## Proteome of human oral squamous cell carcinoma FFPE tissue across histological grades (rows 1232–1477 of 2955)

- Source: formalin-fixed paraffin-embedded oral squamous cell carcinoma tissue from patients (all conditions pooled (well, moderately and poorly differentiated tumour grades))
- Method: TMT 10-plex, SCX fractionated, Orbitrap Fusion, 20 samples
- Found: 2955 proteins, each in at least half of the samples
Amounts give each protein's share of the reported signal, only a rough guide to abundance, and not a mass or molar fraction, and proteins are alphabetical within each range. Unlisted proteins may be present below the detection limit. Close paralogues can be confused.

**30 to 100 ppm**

| gene or accession | protein |
| --- | --- |
| 1002341757 | NP_001307520.1#ADD3#120#gamma-adducin isoform a |
| 1003701472 | NP_001307834.1#DTYMK#1841#thymidylate kinase isoform 6 |
| 1008690287 | NP_001308264.1#C11orf31#280636#selenoprotein H |
| 1034555654 | XP_016855832.1#CRABP2#1382#PREDICTED: cellular retinoic acid-binding protein 2 isoform X1 |
| 1034557226 | XP_016856352.1#TARDBP#23435#PREDICTED: TAR DNA-binding protein 43 isoform X1 |
| 1034573882 | XP_016873293.1#NUCB2#4925#PREDICTED: nucleobindin-2 isoform X1 |
| 1034579492 | XP_016874782.1#KRAS#3845#PREDICTED: GTPase KRas isoform X4 |
| 1034594161 | XP_005255285.3#CARHSP1#23589#PREDICTED: calcium-regulated heat stable protein 1 isoform X1 |
| 1034603658 | XP_016881116.1#EPB41L3#23136#PREDICTED: band 4.1-like protein 3 isoform X14 |
| 1034615069 | XP_016859942.1#PRPF40A#55660#PREDICTED: pre-mRNA-processing factor 40 homolog A isoform X1 |
| 1034633572 | XP_016861990.1#PAK2#5062#PREDICTED: serine/threonine-protein kinase PAK 2 isoform X1 |
| 1034638314 | XP_016863193.1#ADD1#118#PREDICTED: alpha-adducin isoform X3 |
| 1034645095 | XP_016865010.1#SAR1B#51128#PREDICTED: GTP-binding protein SAR1b isoform X1 |
| 1034675132 | XP_016885275.1#WAS#7454#PREDICTED: wiskott-Aldrich syndrome protein isoform X2 |
| 103472001 | NP_004992.2#NDUFA7#4701#NADH dehydrogenase [ubiquinone] 1 alpha subcomplex subunit 7 |
| 10835256 | NP_037390.2#PYCARD#29108#apoptosis-associated speck-like protein containing a CARD isoform a |
| 10864053 | NP_067068.1#MYOZ1#58529#myozenin-1 |
| 10880989 | NP_067075.1#RAB18#22931#ras-related protein Rab-18 isoform 1 |
| 109638749 | NP_008878.3#SRP72#6731#signal recognition particle subunit SRP72 isoform 1 |
| 11055992 | NP_067639.1#SCPEP1#59342#retinoid-inducible serine carboxypeptidase precursor |
| 11128019 | NP_061820.1#CYCS#54205#cytochrome c |
| 11321583 | NP_003841.1#SUCLA2#8803#succinyl-CoA ligase |
| 11496885 | NP_005442.2#PDLIM7#9260#PDZ and LIM domain protein 7 isoform 1 |
| 116008152 | NP_001846.3#COL15A1#1306#collagen alpha-1(XV) chain precursor |
| 116686114 | NP_060141.3#FERMT1#55612#fermitin family homolog 1 |
| 116812573 | NP_057487.2#CWC15#51503#spliceosome-associated protein CWC15 homolog |
| 122937227 | NP_001073884.1#U2SURP#23350#U2 snRNP-associated SURP motif-containing protein isoform 1 |
| 122939159 | NP_031391.2#PADI2#11240#protein-arginine deiminase type-2 |
| 12408675 | NP_036526.2#PFDN2#5202#prefoldin subunit 2 |
| 13027602 | NP_076424.1#DDRGK1#65992#DDRGK domain-containing protein 1 |
| 13376735 | NP_079422.1#NAA50#80218#N-alpha-acetyltransferase 50 isoform 1 |
| 134152708 | NP_060481.3#ARGLU1#55082#arginine and glutamate-rich protein 1 |
| 14591926 | NP_116781.1#SEC23B#10483#protein transport protein Sec23B isoform 1 |
| 148491091 | NP_037518.3#SLC25A24#29957#calcium-binding mitochondrial carrier protein SCaMC-1 isoform 1 |
| 148539846 | NP_001932.2#DSC3#1825#desmocollin-3 isoform Dsc3a preproprotein |
| 14917115 | NP_002268.2#KRT31#3881#keratin, type I cuticular Ha1 |
| 151101292 | NP_110382.3#TMX1#81542#thioredoxin-related transmembrane protein 1 precursor |
| 153266841 | NP_000033.2#APOH#350#beta-2-glycoprotein 1 precursor |
| 156564403 | NP_000916.2#PDHB#5162#pyruvate dehydrogenase E1 component subunit beta, mitochondrial isoform 1 precursor |
| 15826852 | NP_073572.2#ACBD3#64746#Golgi resident protein GCP60 |
| 163965377 | NP_001106678.1#TSTD1#100131187#thiosulfate sulfurtransferase/rhodanese-like domain-containing protein 1 isoform 1 |
| 164519076 | NP_055557.2#TM9SF4#9777#transmembrane 9 superfamily member 4 precursor |
| 16753207 | NP_038472.2#UBQLN2#29978#ubiquilin-2 |
| 167857790 | NP_000598.2#ORM1#5004#alpha-1-acid glycoprotein 1 precursor |
| 170016081 | NP_008846.2#RP2#6102#protein XRP2 |
| 17136148 | NP_001174.2#ATP6AP1#537#V-type proton ATPase subunit S1 precursor |
| 171906582 | NP_064583.2#CCDC47#57003#coiled-coil domain-containing protein 47 precursor |
| 18104967 | NP_000953.2#PTGS1#5742#prostaglandin G/H synthase 1 isoform 1 precursor |
| 183603929 | NP_001116827.1#PPP6C#5537#serine/threonine-protein phosphatase 6 catalytic subunit isoform a |
| 18379334 | NP_542161.1#RNPS1#10921#RNA-binding protein with serine-rich domain 1 isoform a |
| 18543329 | NP_002804.2#PSMD9#5715#26S proteasome non-ATPase regulatory subunit 9 isoform 1 |
| 188035924 | NP_001173.2#ALDH7A1#501#alpha-aminoadipic semialdehyde dehydrogenase isoform 1 precursor |
| 189011546 | NP_004306.3#ASAH1#427#acid ceramidase isoform b |
| 189458817 | NP_003225.2#TFRC#7037#transferrin receptor protein 1 isoform 1 |
| 193083120 | NP_001122388.1#TOMM40#10452#mitochondrial import receptor subunit TOM40 homolog |
| 194097330 | NP_002106.2#HK3#3101#hexokinase-3 |
| 194248088 | NP_056226.2#SUMF2#25870#sulfatase-modifying factor 2 isoform b precursor |
| 194473724 | NP_001123996.1#AP1M1#8907#AP-1 complex subunit mu-1 isoform 1 |
| 195927022 | NP_001124322.1#CAB39#51719#calcium-binding protein 39 |
| 208973246 | NP_000311.2#QDPR#5860#dihydropteridine reductase isoform 1 |
| 209862853 | NP_001129498.1#SEC13#6396#protein SEC13 homolog isoform 3 |
| 213417737 | NP_001132982.1#ECHDC1#55862#ethylmalonyl-CoA decarboxylase isoform 5 |
| 21361103 | NP_003696.2#SLC25A12#8604#calcium-binding mitochondrial carrier protein Aralar1 |
| 21361114 | NP_003553.2#SLC25A11#8402#mitochondrial 2-oxoglutarate/malate carrier protein isoform 1 |
| 21361337 | NP_001960.2#EIF5#1983#eukaryotic translation initiation factor 5 |
| 21361517 | NP_056937.2#UBXN1#51035#UBX domain-containing protein 1 isoform 1 |
| 21536449 | NP_002613.2#PFDN1#5201#prefoldin subunit 1 |
| 224967106 | NP_001139313.1#TNNI2#7136#troponin I, fast skeletal muscle isoform 2 |
| 226371739 | NP_001139730.1#PIP4K2C#79837#phosphatidylinositol 5-phosphate 4-kinase type-2 gamma isoform a |
| 22907052 | NP_006400.2#ARPC1A#10552#actin-related protein 2/3 complex subunit 1A isoform 1 |
| 23065544 | NP_000552.2#GSTM1#2944#glutathione S-transferase Mu 1 isoform 1 |
| 23308697 | NP_003130.2#SRPRA#6734#signal recognition particle receptor subunit alpha isoform 1 |
| 239582755 | NP_149043.2#MYO1G#64005#unconventional myosin-Ig |
| 24111250 | NP_006563.2#GNA13#10672#guanine nucleotide-binding protein subunit alpha-13 isoform 1 |
| 24308039 | NP_056138.1#UFL1#23376#E3 UFM1-protein ligase 1 |
| 25777615 | NP_002802.2#PSMD7#5713#26S proteasome non-ATPase regulatory subunit 7 |
| 25777736 | NP_733844.1#ALDH4A1#8659#delta-1-pyrroline-5-carboxylate dehydrogenase, mitochondrial isoform a precursor |
| 260436862 | NP_001118.3#AP1B1#162#AP-1 complex subunit beta-1 isoform a |
| 260763955 | NP_057049.5#NDUFA13#51079#NADH dehydrogenase [ubiquinone] 1 alpha subcomplex subunit 13 |
| 262206280 | NP_003306.3#DNAJC7#7266#dnaJ homolog subfamily C member 7 isoform 1 |
| 268834192 | NP_000172.2#GUSB#2990#beta-glucuronidase isoform 1 precursor |
| 27881482 | NP_055129.2#DDX58#23586#probable ATP-dependent RNA helicase DDX58 |
| 281604136 | NP_001164014.1#PGAM5#192111#serine/threonine-protein phosphatase PGAM5, mitochondrial isoform 1 |
| 28173554 | NP_778225.1#HIST3H2BB#128312#histone H2B type 3-B |
| 282165810 | NP_001163887.1#TJP2#9414#tight junction protein ZO-2 isoform 3 |
| 284795266 | NP_067026.3#SRPRB#58477#signal recognition particle receptor subunit beta |
| 285002233 | NP_000399.3#GPD2#2820#glycerol-3-phosphate dehydrogenase, mitochondrial precursor |
| 293332585 | NP_001167638.1#SYK#6850#tyrosine-protein kinase SYK isoform Syk(L) |
| 29826335 | NP_003899.2#EIF2S2#8894#eukaryotic translation initiation factor 2 subunit 2 isoform 1 |
| 30581135 | NP_006297.2#SMC1A#8243#structural maintenance of chromosomes protein 1A isoform 1 |
| 312032453 | NP_001185838.1#ATP6V1F#9296#V-type proton ATPase subunit F isoform 2 |
| 312839880 | NP_001186170.1#KYNU#8942#kynureninase isoform a |
| 313760624 | NP_000433.4#PECAM1#5175#platelet endothelial cell adhesion molecule precursor |
| 313851001 | NP_001186558.1#MYL6B#140465#myosin light chain 6B |
| 314122177 | NP_001186600.1#CALU#813#calumenin isoform c precursor |
| 31543397 | NP_620061.2#PGK2#5232#phosphoglycerate kinase 2 |
| 31621303 | NP_112233.2#SFXN3#81855#sideroflexin-3 |
| 32307172 | NP_001928.2#DPT#1805#dermatopontin precursor |
| 32484979 | NP_003655.3#AP3B1#8546#AP-3 complex subunit beta-1 isoform 1 |
| 33457316 | NP_079477.2#PLEKHO2#80301#pleckstrin homology domain-containing family O member 2 isoform 1 |
| 338827685 | NP_001229766.1#AP2A2#161#AP-2 complex subunit alpha-2 isoform 1 |
| 34335270 | NP_898902.1#PRNP#5621#major prion protein preproprotein |
| 34485727 | NP_005328.2#NCKAP1L#3071#nck-associated protein 1-like isoform 1 |
| 375493534 | NP_001243615.1#CSNK2A3#283106#casein kinase 2, alpha 1 polypeptide-like |
| 38201690 | NP_002877.2#RAP2B#5912#ras-related protein Rap-2b |
| 38201714 | NP_001410.2#ELAVL1#1994#ELAV-like protein 1 |
| 38202207 | NP_000889.3#MAOB#4129#amine oxidase [flavin-containing] B |
| 38327558 | NP_004111.2#GBP2#2634#guanylate-binding protein 2 |
| 38372919 | NP_001719.2#BSG#682#basigin isoform 1 precursor |
| 38373695 | NP_003378.3#WIPF1#7456#WAS/WASL-interacting protein family member 1 |
| 38455402 | NP_005555.2#LCN2#3934#neutrophil gelatinase-associated lipocalin precursor |
| 393715117 |  |
| 394582093 | NP_002379.3#MCM3#4172#DNA replication licensing factor MCM3 isoform 1 |
| 39753957 | NP_056417.2#TOR1AIP1#26092#torsin-1A-interacting protein 1 isoform 2 |
| 39995082 | NP_060225.4#NSUN2#54888#tRNA (cytosine(34)-C(5))-methyltransferase isoform 1 |
| 39995109 | NP_000396.2#GM2A#2760#ganglioside GM2 activator isoform 1 precursor |
| 40254986 | NP_115679.2#HSDL2#84263#hydroxysteroid dehydrogenase-like protein 2 isoform 1 |
| 40807485 | NP_036601.2#PRPF6#24148#pre-mRNA-processing factor 6 |
| 41281453 | NP_055535.2#SLK#9748#STE20-like serine/threonine-protein kinase isoform 1 |
| 422398885 | NP_001258714.1#DYNC1I2#1781#cytoplasmic dynein 1 intermediate chain 2 isoform 1 |
| 42741669 | NP_006054.2#KLHL41#10324#kelch-like protein 41 |
| 4502209 | NP_001653.1#ARF5#381#ADP-ribosylation factor 5 |
| 4502281 | NP_001670.1#ATP1B3#483#sodium/potassium-transporting ATPase subunit beta-3 |
| 4502315 | NP_001686.1#ATP6V1C1#528#V-type proton ATPase subunit C 1 |
| 4502317 | NP_001687.1#ATP6V1E1#529#V-type proton ATPase subunit E 1 isoform a |
| 4502419 | NP_000704.1#BLVRB#645#flavin reductase (NADPH) |
| 4502907 | NP_001827.1#CMA1#1215#chymase isoform 1 preproprotein |
| 4503049 | NP_001303.1#CRIP2#1397#cysteine-rich protein 2 isoform 1 |
| 4503107 | NP_000090.1#CST3#1471#cystatin-C precursor |
| 4503987 | NP_003869.1#GGH#8836#gamma-glutamyl hydrolase precursor |
| 4504511 | NP_001530.1#DNAJA1#3301#dnaJ homolog subfamily A member 1 isoform 1 |
| 4505145 | NP_002387.1#ME2#4200#NAD-dependent malic enzyme, mitochondrial isoform 1 precursor |
| 4505357 | NP_002480.1#NDUFA4#4697#cytochrome c oxidase subunit NDUFA4 |
| 4505891 | NP_001075.1#PLOD3#8985#procollagen-lysine,2-oxoglutarate 5-dioxygenase 3 precursor |
| 4506013 | NP_002703.1#PPP1R7#5510#protein phosphatase 1 regulatory subunit 7 isoform 1 |
| 4506031 | NP_000301.1#PPT1#5538#palmitoyl-protein thioesterase 1 isoform 1 precursor |
| 4506041 | NP_002716.1#PRELP#5549#prolargin precursor |
| 4506127 | NP_002755.1#PRPS1#5631#ribose-phosphate pyrophosphokinase 1 isoform 1 |
| 4506205 | NP_002791.1#PSMB9#5698#proteasome subunit beta type-9 precursor |
| 4506217 | NP_002805.1#PSMD10#5716#26S proteasome non-ATPase regulatory subunit 10 isoform 1 |
| 4506407 | NP_002873.1#RANBP1#5902#ran-specific GTPase-activating protein isoform 2 |
| 4506467 | NP_002897.1#RDX#5962#radixin isoform 2 |
| 4506605 | NP_000969.1#RPL23#9349#60S ribosomal protein L23 |
| 4506929 | NP_003016.1#SH3GL1#6455#endophilin-A2 isoform 1 |
| 4507791 | NP_003960.1#UBE2M#9040#NEDD8-conjugating enzyme Ubc12 |
| 4507835 | NP_000364.1#UMPS#7372#uridine 5'-monophosphate synthase |
| 45243507 | NP_002926.2#RNASE3#6037#eosinophil cationic protein precursor |
| 45387945 | NP_065779.1#ESYT2#57488#extended synaptotagmin-2 |
| 4557367 | NP_000377.1#BLMH#642#bleomycin hydrolase |
| 4557817 | NP_000427.1#OXCT1#5019#succinyl-CoA:3-ketoacid coenzyme A transferase 1, mitochondrial precursor |
| 47132622 | NP_002442.2#MTAP#4507#S-methyl-5'-thioadenosine phosphorylase |
| 47419930 | NP_001888.2#CSPG4#1464#chondroitin sulfate proteoglycan 4 precursor |
| 4758340 | NP_004452.1#FARSA#2193#phenylalanine--tRNA ligase alpha subunit |
| 4758784 | NP_004540.1#NDUFC2#4718#NADH dehydrogenase [ubiquinone] 1 subunit C2 isoform 1 |
| 4758788 | NP_004542.1#NDUFS3#4722#NADH dehydrogenase [ubiquinone] iron-sulfur protein 3, mitochondrial precursor |
| 4758862 | NP_004271.1#EEF1E1#9521#eukaryotic translation elongation factor 1 epsilon-1 isoform 1 |
| 4758906 | NP_004146.1#SERPINB9#5272#serpin B9 |
| 4759156 | NP_004587.1#SNRPA#6626#U1 small nuclear ribonucleoprotein A |
| 48255957 | NP_001675.3#ATP2B4#493#plasma membrane calcium-transporting ATPase 4 isoform 4b |
| 4827050 | NP_005142.1#USP14#9097#ubiquitin carboxyl-terminal hydrolase 14 isoform a |
| 485836756 | NP_001264890.1#STIM1#6786#stromal interaction molecule 1 isoform 1 precursor |
| 4885649 | NP_005490.1#UBA2#10054#SUMO-activating enzyme subunit 2 |
| 49472822 | NP_003746.2#EIF3G#8666#eukaryotic translation initiation factor 3 subunit G |
| 495528154 | NP_001265003.1#COL5A1#1289#collagen alpha-1(V) chain isoform 2 preproprotein |
| 5031711 | NP_005866.1#EIF1B#10289#eukaryotic translation initiation factor 1b |
| 5031777 | NP_005521.1#IDH3A#3419#isocitrate dehydrogenase |
| 50428925 | NP_001272.2#TBCB#1155#tubulin-folding cofactor B isoform 1 |
| 51479156 | NP_006467.4#ATP5L#10632#ATP synthase subunit g, mitochondrial |
| 51479166 | NP_001003800.1#BICD2#23299#protein bicaudal D homolog 2 isoform 1 |
| 528078313 | NP_000256.4#NCF1#653361#neutrophil cytosol factor 1 |
| 530364414 | XP_005245072.1#PRRC2C#23215#PREDICTED: protein PRRC2C isoform X1 |
| 530365733 | XP_005245715.1#UBAP2L#9898#PREDICTED: ubiquitin-associated protein 2-like isoform X1 |
| 530371928 | XP_005264943.1#CTNNB1#1499#PREDICTED: catenin beta-1 isoform X1 |
| 530373069 | XP_005265484.1#TOP2B#7155#PREDICTED: DNA topoisomerase 2-beta isoform X1 |
| 530374534 | XP_005247472.1#HRG#3273#PREDICTED: histidine-rich glycoprotein isoform X1 |
| 530374895 | XP_005247645.1#CDV3#55573#PREDICTED: protein CDV3 homolog isoform X1 |
| 530378485 | XP_005263436.1#SEC24D#9871#PREDICTED: protein transport protein Sec24D isoform X1 |
| 530395630 | XP_005253109.1#RIC8A#60626#PREDICTED: synembryn-A isoform X1 |
| 530396298 | XP_005273819.1#CPT1A#1374#PREDICTED: carnitine O-palmitoyltransferase 1, liver isoform isoform X1 |
| 530396820 | XP_005274071.1#NDUFS8#4728#PREDICTED: NADH dehydrogenase [ubiquinone] iron-sulfur protein 8, mitochondrial isoform X1 |
| 530397444 | XP_005274379.1#PICALM#8301#PREDICTED: phosphatidylinositol-binding clathrin assembly protein isoform X1 |
| 530407509 | XP_005255122.1#ATXN2L#11273#PREDICTED: ataxin-2-like protein isoform X3 |
| 530410136 | XP_005256612.1#FLII#2314#PREDICTED: protein flightless-1 homolog isoform X1 |
| 530413105 | XP_005257849.1#SYNGR2#9144#PREDICTED: synaptogyrin-2 isoform X1 |
| 530421594 | XP_005272732.1#USP9X#8239#PREDICTED: probable ubiquitin carboxyl-terminal hydrolase FAF-X isoform X1 |
| 543583768 | NP_001269516.1#H6PD#9563#GDH/6PGL endoplasmic bifunctional protein isoform 1 precursor |
| 5454088 | NP_006392.1#ANP32B#10541#acidic leucine-rich nuclear phosphoprotein 32 family member B |
| 545687487 | NP_001269951.1#GMPR2#51292#GMP reductase 2 isoform 4 |
| 56118217 | NP_001008217.1#GALE#2582#UDP-glucose 4-epimerase |
| 56847620 | NP_689478.1#BTF3L4#91408#transcription factor BTF3 homolog 4 isoform 1 |
| 57164942 | NP_001008938.1#CKAP5#9793#cytoskeleton-associated protein 5 isoform a |
| 5729850 | NP_006487.1#GNAI3#2773#guanine nucleotide-binding protein G(k) subunit alpha |
| 5729980 | NP_006547.1#PMVK#10654#phosphomevalonate kinase isoform 1 |
| 5730120 | NP_006546.1#YKT6#10652#synaptobrevin homolog YKT6 |
| 578806369 | XP_006713320.1#PRKCD#5580#PREDICTED: protein kinase C delta type isoform X2 |
| 578821249 | XP_006718549.1#EHBP1L1#254102#PREDICTED: EH domain-binding protein 1-like protein 1 isoform X1 |
| 578822553 | XP_006719021.1#CHD4#1108#PREDICTED: chromodomain-helicase-DNA-binding protein 4 isoform X1 |
| 578835999 | XP_006723859.1#LAMA5#3911#PREDICTED: laminin subunit alpha-5 isoform X1 |
| 5803013 | NP_006808.1#ERP29#10961#endoplasmic reticulum resident protein 29 isoform 1 precursor |
| 5803121 | NP_006801.1#PDIA5#10954#protein disulfide-isomerase A5 precursor |
| 5803191 | NP_006747.1#TCEA1#6917#transcription elongation factor A protein 1 isoform 1 |
| 5803207 | NP_006749.1#U2AF1#7307#splicing factor U2AF 35 kDa subunit isoform a |
| 586798211 | NP_001276978.1#USO1#8615#general vesicular transport factor p115 isoform 1 |
| 6005757 | NP_009123.1#SUPT16H#11198#FACT complex subunit SPT16 |
| 6005764 | NP_009209.1#GABARAP#11337#gamma-aminobutyric acid receptor-associated protein |
| 62530384 | NP_001910.2#ECI1#1632#enoyl-CoA delta isomerase 1, mitochondrial isoform 1 precursor |
| 63252891 | NP_001017973.1#P4HA2#8974#prolyl 4-hydroxylase subunit alpha-2 isoform 2 precursor |
| 66472922 | NP_001018126.1#MURC#347273#muscle-related coiled-coil protein |
| 666637993 | NP_001288005.1#AP2S1#1175#AP-2 complex subunit sigma isoform 3 |
| 7019485 | NP_037364.1#PDCD6#10016#programmed cell death protein 6 isoform 1 |
| 74272287 | NP_004985.2#MMP9#4318#matrix metalloproteinase-9 preproprotein |
| 7427519 | NP_005906.2#MCM6#4175#DNA replication licensing factor MCM6 |
| 74275350 | NP_000705.2#TSPO#706#translocator protein |
| 746817428 | NP_001290553.1#RPL10#6134#60S ribosomal protein L10 isoform a |
| 7657069 | NP_055399.1#ERO1A#30001#ERO1-like protein alpha precursor |
| 7657176 | NP_055070.1#CNPY2#10330#protein canopy homolog 2 isoform 1 precursor |
| 7657309 | NP_055398.1#LMCD1#29995#LIM and cysteine-rich domains protein 1 isoform 1 |
| 7657455 | NP_055118.1#PES1#23481#pescadillo homolog isoform 1 |
| 7661952 | NP_055521.1#SART3#9733#squamous cell carcinoma antigen recognized by T-cells 3 |
| 7661958 | NP_055554.1#BCLAF1#9774#bcl-2-associated transcription factor 1 isoform 1 |
| 767903773 | XP_011539551.1#HSPB7#27129#PREDICTED: heat shock protein beta-7 isoform X1 |
| 767908287 | XP_011507442.1#FAM129A#116496#PREDICTED: protein Niban isoform X1 |
| 767938112 | XP_011532748.1#DBN1#1627#PREDICTED: drebrin isoform X1 |
| 767940188 | XP_011512974.1#SERPINB6#5269#PREDICTED: serpin B6 isoform X1 |
| 767950781 | XP_011542792.1#ANK1#286#PREDICTED: ankyrin-1 isoform X1 |
| 767952381 | XP_011515093.1#NDRG1#10397#PREDICTED: protein NDRG1 isoform X1 |
| 767956728 | XP_011516714.1#FAM120A#23196#PREDICTED: constitutive coactivator of PPAR-gamma-like protein 1 isoform X1 |
| 767975192 | XP_011536999.1#STAT2#6773#PREDICTED: signal transducer and activator of transcription 2 isoform X1 |
| 767992357 | XP_005256758.2#SERPINF2#5345#PREDICTED: alpha-2-antiplasmin isoform X1 |
| 768000711 | XP_011525957.1#COPE#11316#PREDICTED: coatomer subunit epsilon isoform X1 |
| 768002466 | XP_011526322.1#RAB8A#4218#PREDICTED: ras-related protein Rab-8A isoform X1 |
| 768010143 | XP_011525445.1#RCN3#57333#PREDICTED: reticulocalbin-3 isoform X1 |
| 768024217 | XP_011528354.1#PITPNB#23760#PREDICTED: phosphatidylinositol transfer protein beta isoform isoform X1 |
| 7705855 | NP_057226.1#HSD17B12#51144#very-long-chain 3-oxoacyl-CoA reductase |
| 7706495 | NP_057390.1#DNAJB11#51726#dnaJ homolog subfamily B member 11 precursor |
| 81295407 | NP_001032248.1#ACOT9#23597#acyl-coenzyme A thioesterase 9, mitochondrial isoform a precursor |
| 84043963 | NP_056988.3#EIF5B#9669#eukaryotic translation initiation factor 5B |
| 89191868 | NP_000543.2#VWF#7450#von Willebrand factor preproprotein |
| 8922331 | NP_060518.1#MAGOHB#55110#protein mago nashi homolog 2 isoform 1 |
| 8923812 | NP_060943.1#ACOT13#55856#acyl-coenzyme A thioesterase 13 isoform 1 |
| 91199540 | NP_000099.2#DLD#1738#dihydrolipoyl dehydrogenase, mitochondrial isoform 1 precursor |
| 92091586 | NP_001035203.1#MYH11#4629#myosin-11 isoform SM1B |
| 939646432 | NP_001303303.1#MDH1#4190#malate dehydrogenase, peroxisomal isoform MDH1x |
| 94538322 | NP_005317.2#HAGH#3029#hydroxyacylglutathione hydrolase, mitochondrial isoform 1 precursor |
| 974005364 | NP_001305754.1#HEXA#3073#beta-hexosaminidase subunit alpha isoform 1 precursor |
| 9966827 | NP_065090.1#PCNP#57092#PEST proteolytic signal-containing nuclear protein isoform a |